PTBP1 Polypyrimidine tract-binding protein 1 in Homo sapiens (entries 1 to 263 of 1317)

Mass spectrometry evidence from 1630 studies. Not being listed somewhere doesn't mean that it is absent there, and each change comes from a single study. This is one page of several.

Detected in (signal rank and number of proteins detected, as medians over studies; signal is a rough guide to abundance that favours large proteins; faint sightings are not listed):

D283 Med cells	#24 of 9600 (1 study)
HEK293T cells (Homo sapiens with Severe acute respiratory syndrome coronavirus 2)	#23 of 5200 (1 study)
OV231 cells	#38 of 7200 (1 study)
WaGa cells (Homo sapiens with Merkel cell polyomavirus)	#30 of 4200 (1 study)
adipose-derived stem cells	#26 of 3100 (1 study)
PeTa cells	#30 of 3700 (1 study)
prostate tumor orthograft (Homo sapiens with Mus musculus)	#27 of 3000 (1 study)
PEO1 cells	#41 of 6300 (1 study)
SCaBER cells	#46 of 5400 (1 study)
circulating osteoprogenitor cells	#36 of 2900 (1 study)
Patu-T cells	#36 of 2800 (1 study)
hESC-derived organoids	#60 of 7200 (1 study)
1411H cells	#33 of 2100 (1 study)
OV81.2 cells	#62 of 7200 (1 study)
iPS cells	#45 of 3400 (5 studies, 28 to 270)
Merkel cell carcinoma xenograft tumor (Homo sapiens with Mus musculus)	#82 of 11000 (1 study)
MKL-1 cells (Homo sapiens with Merkel cell polyomavirus)	#52 of 3900 (1 study)
Ishikawa cells	#62 of 5400 (2 studies, 49 to 74)
KG-1a cells	#65 of 6000 (1 study)
naive T cells	#65 of 5400 (1 study)
PL-21 cells	#68 of 5700 (1 study)
memory T cells	#67 of 5500 (1 study)
prostate cancer organoids	#83 of 7100 (1 study)
Mono-Mac-6 cells	#77 of 6000 (1 study)
H4 cells	#75 of 5100 (1 study)
SK-N-BE(2) cells	#86 of 6600 (2 studies, 82 to 89)
HK-2 cells	#74 of 4600 (2 studies, 45 to 100)
EOL-1 cells	#84 of 5900 (1 study)
glioblastoma stem cells	#60 of 2900 (2 studies, 56 to 64)
KYSE-270 cells	#100 of 8300 (1 study)
Huh7 xenograft tumor (Homo sapiens with Mus musculus)	#75 of 4400 (1 study)
SW1463 cells	#110 of 8600 (1 study)
HCC827 cells	#78 of 4500 (2 studies, 61 to 95)
UT-7 cells	#90 of 5900 (1 study)
VCaP cells	#94 of 6300 (2 studies, 72 to 120)
HSC-6 cells	#68 of 3200 (1 study)
OCI-AML5 cells	#92 of 5900 (1 study)
2102Ep cells	#68 of 3200 (1 study)
CD34+ hematopoietic stem/progenitor cells	#100 of 7000 (1 study)
T-REx-293 cells	#100 of 7100 (2 studies, 93 to 120)
MM6 cells	#96 of 5900 (1 study)
PLB-985 cells	#97 of 5900 (1 study)
peripheral blood leukemia cells	#95 of 5600 (3 studies, 70 to 110)
Huh-7 Lunet cells	#66 of 2700 (1 study)
Ewing sarcoma cells	#110 of 7300 (1 study)
HSMM-C3 cells	#82 of 4100 (1 study)
RS4;11 cells	#99 of 5800 (1 study)
ML-2 cells	#100 of 5800 (1 study)
OECM-1 cells	#110 of 6700 (1 study)
C-28/I2 cells	#84 of 3800 (1 study)
SK-N-BE(2) cells (Homo sapiens with Human alphaherpesvirus 3)	#100 of 5600 (1 study)
KG-1 cells	#110 of 6000 (1 study)
SKOV3-IP1 cells	#110 of 6300 (1 study)
SEM cells	#120 of 8100 (1 study)
KBM-7 cells	#120 of 7500 (1 study)
AML blasts	#110 of 5800 (2 studies, 94 to 120)
SD-1 cells	#110 of 5700 (1 study)
DKFZ-BT40 cells	#110 of 5600 (1 study)
OMM2.3 cells	#81 of 3300 (1 study)
cultured cancer cells	#130 of 8300 (1 study)
intestinal epithelial cell monolayers	#100 of 5500 (1 study)
gastric cancer cell lines	#120 of 7500 (1 study)
peripheral blood AML blasts	#110 of 5500 (1 study)
OCI-AML2 cells	#100 of 5200 (2 studies, 87 to 120)
SET-2 cells	#110 of 5900 (1 study)
SaOS-2 cells	#120 of 7000 (1 study)
MKN cells	#68 of 2200 (1 study)
acute myeloid leukemia cells	#97 of 4300 (1 study)
chronic lymphocytic leukemia cells	#93 of 3800 (3 studies, 49 to 170)
HEL92.1.7 cells	#120 of 5800 (1 study)
A549 cells (Homo sapiens with Human adenovirus C serotype 5)	#110 of 5600 (1 study)
NALM-6 cells	#140 of 8100 (1 study)
iPSC-derived cardiac cells	#130 of 6800 (1 study)
HUVEC-CS cells	#120 of 5900 (1 study)
ChiPS4 cells	#96 of 3900 (1 study)
peripheral blood leukocytes	#99 of 4100 (1 study)
KARPAS-45 cells	#90 of 3400 (1 study)
ALL-SIL cells	#90 of 3300 (1 study)
OVCAR-3 cells	#140 of 7300 (3 studies, 43 to 210)
MV4-11 cells	#130 of 6300 (6 studies, 78 to 150)
enteroids	#130 of 6300 (1 study)
293T cells	#120 of 5400 (2 studies, 42 to 190)
N/TERT keratinocytes	#110 of 4700 (1 study)
NUGC cells	#76 of 2200 (1 study)
TT cells	#140 of 8100 (1 study)
P12-ICHIKAWA cells	#93 of 3300 (1 study)
Flp-In 293 cells	#140 of 7700 (1 study)
THP-1 cells (Homo sapiens with Semliki Forest virus)	#120 of 4900 (1 study)
HPB-ALL cells	#94 of 3200 (1 study)
CD34+ bone marrow cells	#110 of 4100 (1 study)
MelJuSo cells	#120 of 5000 (2 studies, 86 to 150)
Panc 10.05 cells	#120 of 5500 (1 study)
SeAx cells	#98 of 3500 (1 study)
HepAD38 cells	#110 of 4400 (1 study)
BE(2)-C cells	#120 of 5400 (2 studies, 94 to 150)
H441 cells	#150 of 7600 (3 studies, 84 to 380)
patient-derived glioblastoma cells	#110 of 4100 (1 study)
HEK293 cells	#120 of 5300 (54 studies, middle half 78 to 220)
HSB-2 cells	#98 of 3300 (1 study)
SIG-M5 cells	#130 of 5800 (1 study)
cultured breast cell line	#140 of 6900 (1 study)
HMC3 cells	#150 of 8100 (2 studies, 98 to 210)
CD3+ T cells	#96 of 3100 (1 study)
bone marrow mesenchymal progenitor cells	#100 of 3500 (1 study)
SKM-1 cells	#140 of 6000 (1 study)
A549 cells (Homo sapiens with Influenza B virus)	#130 of 5300 (1 study)
COR-L24 cells	#160 of 8500 (1 study)
conventional CD4+ T cells	#98 of 3000 (1 study)
epithelial cells	#96 of 2900 (1 study)
HCC1937 cells	#120 of 4100 (1 study)
neural stem cells	#170 of 8400 (2 studies, 130 to 200)
A1847 cells	#120 of 4400 (1 study)
iPSC-derived myoblasts	#140 of 5700 (1 study)
WPMY-1 cells	#100 of 3100 (1 study)
SK-N-SH cells	#100 of 3300 (1 study)
ME-1 cells	#140 of 5800 (1 study)
LS1034 cells	#160 of 7900 (1 study)
DKFZ-BT66 cells	#140 of 5700 (1 study)
NT2-D1 cells	#130 of 4800 (1 study)
CCRF-CEM cells	#110 of 3600 (1 study)
kidney organoids	#120 of 3800 (2 studies, 97 to 140)
HEK293T cells	#130 of 4700 (50 studies, middle half 74 to 230)
HBLAK cells	#93 of 2400 (1 study)
KGN cells	#120 of 4100 (3 studies, 61 to 400)
induced pluripotent stem cells	#160 of 7000 (20 studies, middle half 78 to 230)
PSN1 cells	#180 of 8900 (1 study)
BT12 cells	#92 of 2400 (1 study)
JeKo-1 cells	#140 of 5500 (1 study)
iPSC-derived podocytes	#110 of 3400 (1 study)
H4 neuroglioma cells	#110 of 3500 (1 study)
regulatory T cells	#110 of 3100 (1 study)
LNCaP AI cells	#160 of 6700 (1 study)
LOUCY cells	#120 of 3600 (1 study)
PEER cells	#110 of 3400 (1 study)
lentoid bodies	#180 of 8700 (1 study)
MFM223 and MDA-MB-231 cells	#160 of 6900 (1 study)
pancreatic cancer cells	#160 of 6300 (3 studies, 140 to 360)
hTERT-BJ-5ta fibroblasts	#95 of 2300 (1 study)
LP-1 cells	#180 of 8100 (1 study)
hepatocyte-like cells	#110 of 3300 (1 study)
A673 cells	#150 of 5900 (2 studies, 67 to 240)
OPM-2 cells	#180 of 8100 (1 study)
iPSC-derived endothelial cells	#160 of 6700 (1 study)
CD4+ CAR-T cells	#140 of 5100 (1 study)
Huh7 cells	#160 of 6500 (14 studies, middle half 130 to 340)
hematopoietic stem cells	#120 of 3500 (1 study)
HFF-1 cells (Homo sapiens with Human betaherpesvirus 5)	#140 of 5100 (1 study)
glioma stem cells	#170 of 7000 (3 studies, 31 to 960)
HFE cells	#83 of 1700 (1 study)
OVCAR-8 cells	#160 of 6000 (3 studies, 150 to 240)
HAP1 cells	#170 of 7000 (12 studies, middle half 120 to 290)
SCC-25 cells	#120 of 3300 (1 study)
Jurkat cells	#150 of 5600 (19 studies, middle half 130 to 240)
H460 cells	#140 of 4800 (2 studies, 130 to 150)
SK-N-SH cells (Homo sapiens with Japanese encephalitis virus)	#120 of 3200 (1 study)
SK-N-SH cells (Homo sapiens with West Nile virus)	#120 of 3200 (1 study)
NT2 cells	#160 of 6100 (2 studies, 130 to 200)
thymus	#120 of 3100 (1 study)
U937 cells	#150 of 5400 (6 studies, 49 to 880)
embryonic stem cells	#180 of 7100 (6 studies, 30 to 1400)
hCMEC/D3 cells	#160 of 5500 (2 studies, 33 to 280)
MEG-01 cells	#180 of 7300 (2 studies, 180 to 190)
Ramos cells	#140 of 4500 (5 studies, 73 to 230)
BT40 cells	#150 of 4600 (1 study)
RH36 cells	#140 of 4300 (1 study)
AsPC-1 cells	#140 of 4000 (3 studies, 96 to 550)
U251 cells	#160 of 5400 (3 studies, 140 to 470)
hepatic progenitor cells	#130 of 3400 (1 study)
OE19 cells	#130 of 3200 (1 study)
iPSC-derived cardiomyocyte differentiation culture	#150 of 4400 (1 study)
MOLT-4 cells	#170 of 5600 (2 studies, 81 to 250)
MOLT-16 cells	#130 of 3400 (1 study)
LUHMES cells	#150 of 4700 (2 studies, 100 to 210)
ovarian tumor	#190 of 7300 (3 studies, 140 to 400)
low-grade serous ovarian carcinoma cell lines	#160 of 5500 (1 study)
A549-ACE2 cells (Homo sapiens with Severe acute respiratory syndrome-related coronavirus)	#170 of 5700 (1 study)
A549-ACE2 cells (Homo sapiens with Severe acute respiratory syndrome coronavirus 2)	#170 of 5700 (3 studies, 64 to 2400)
LNCaP-abl cells	#97 of 1900 (1 study)
A549 cells (Homo sapiens with Influenza A virus)	#190 of 7100 (4 studies, 160 to 330)
A375 cells	#170 of 5600 (16 studies, middle half 120 to 220)
CuFi-5 cells	#140 of 3700 (1 study)
iPSC-derived midbrain progenitor cells	#190 of 6700 (1 study)
medulloblastoma	#200 of 7700 (2 studies, 150 to 250)
A549-ACE2 cells	#170 of 5700 (3 studies, 64 to 2500)
NB4 cells	#160 of 4900 (2 studies, 140 to 180)
293T cells (Homo sapiens with Severe acute respiratory syndrome coronavirus 2)	#200 of 7600 (1 study)
A431/CCKBR cells	#140 of 3500 (1 study)
iPSC-derived neural stem cells (Homo sapiens with Dengue virus)	#90 of 1500 (1 study)
SH-SY5Y cells	#200 of 7100 (16 studies, middle half 150 to 300)
RD cells	#200 of 7700 (2 studies, 140 to 270)
BxPC-3 cells	#140 of 3300 (3 studies, 130 to 140)
trophectoderm stem cells	#130 of 3000 (1 study)
K562 cells	#180 of 5900 (24 studies, middle half 98 to 360)
imBMEP-A cells	#140 of 3500 (1 study)
SW1990 cells	#200 of 7000 (1 study)
SK-N-BE(2)-C cells	#160 of 4700 (1 study)
A431 cells	#190 of 6200 (4 studies, 150 to 270)
H226 cells	#140 of 3100 (1 study)
RT-112 cells	#120 of 2600 (2 studies, 58 to 190)
prostate cancer cells	#160 of 4500 (4 studies, 63 to 290)
BPH1 cells	#96 of 1600 (1 study)
UM-UC-3 cells	#160 of 4100 (2 studies, 130 to 180)
paraganglioma	#140 of 3500 (1 study)
ventricular zone	#120 of 2600 (1 study)
LM3 cells	#180 of 5300 (1 study)
TIG-3 cells	#200 of 6700 (1 study)
OCI-AML3 cells	#160 of 4300 (3 studies, 65 to 200)
A2780 cells	#190 of 6100 (4 studies, 64 to 260)
organotypic epidermis	#200 of 6700 (1 study)
CHLA-266 cells	#130 of 2700 (1 study)
HFF-1 cells (Homo sapiens with Monkeypox virus)	#140 of 3000 (1 study)
NCI-H1650 cells	#140 of 3300 (1 study)
Huh7 cells (Homo sapiens with MERS coronavirus)	#200 of 6900 (1 study)
bronchial epithelial cells (Homo sapiens with Severe acute respiratory syndrome-related coronavirus)	#180 of 5400 (1 study)
Kasumi-1 cells	#170 of 4500 (3 studies, 89 to 200)
HCT116 cells	#180 of 5100 (34 studies, middle half 120 to 260)
CD4+ T cells	#130 of 2700 (5 studies, 84 to 230)
SW620 cells	#180 of 5000 (6 studies, 30 to 200)
iPSC-derived neural stem cells	#97 of 1500 (1 study)
SF188 cells	#130 of 2800 (1 study)
bone marrow	#160 of 3800 (2 studies, 45 to 270)
bronchial epithelial cells (Homo sapiens with Severe acute respiratory syndrome coronavirus 2)	#180 of 5400 (1 study)
SW48 cells	#150 of 3400 (1 study)
internal thoracic artery endothelial cells	#140 of 3000 (1 study)
LGG275 astrocytoma cells	#180 of 5300 (1 study)
Huh7 cells (Homo sapiens with SARS coronavirus)	#200 of 6500 (1 study)
MDA-MB-435 cells	#120 of 2000 (1 study)
hTERT RPE-1 cells	#220 of 7100 (3 studies, 180 to 600)
pancreatic cancer cell lines	#150 of 3500 (1 study)
UPMM3 cells	#150 of 3200 (1 study)
esophageal epithelium	#130 of 2500 (1 study)
MCF7 cells	#170 of 4100 (38 studies, middle half 110 to 230)
HD-MB03 cells	#170 of 4300 (2 studies, 67 to 280)
PNT1A cells	#190 of 5300 (1 study)
HPAC cells	#130 of 2400 (3 studies, 120 to 170)
liver sinusoidal endothelial cells	#220 of 6800 (1 study)
MDA-MB-415 cells	#170 of 4000 (1 study)
HBEC3-KT cells	#180 of 4600 (1 study)
LM2 cells	#220 of 7400 (1 study)
tumor pericytes	#200 of 5600 (1 study)
RKO cells	#190 of 5200 (9 studies, middle half 160 to 220)
HMy2.C1R cells	#230 of 7700 (1 study)
CD8+ CAR-T cells	#210 of 6400 (1 study)
SW480 cells	#210 of 6500 (9 studies, middle half 190 to 310)
143B cells	#180 of 4500 (1 study)
HEK293 Flp-In cells	#240 of 8400 (1 study)
SK-MEL-239 cells	#180 of 4700 (1 study)
H1792 cells	#140 of 2900 (1 study)
LS174T cells	#180 of 4700 (2 studies, 170 to 200)
colon cancer cells	#210 of 6100 (1 study)
H1688 cells	#120 of 2200 (1 study)
iPSC-derived neural stem cells (Homo sapiens with Zika virus)	#100 of 1500 (1 study)
ERα-CALUX cells	#180 of 4700 (1 study)
LS180 cells	#280 of 11000 (1 study)
HCCLM3 cells	#210 of 5800 (1 study)
Huh1 cells	#210 of 5900 (2 studies, 170 to 240)
GP2d cells	#210 of 6200 (1 study)
skeletal muscle myotubes	#160 of 3400 (2 studies, 130 to 180)
SU.86.86 cells	#240 of 7900 (1 study)
THP-1 cells	#180 of 4400 (19 studies, middle half 140 to 240)
SCC13 cells	#180 of 4400 (1 study)
dental pulp stem cells	#180 of 4400 (1 study)
spleen	#160 of 3200 (1 study)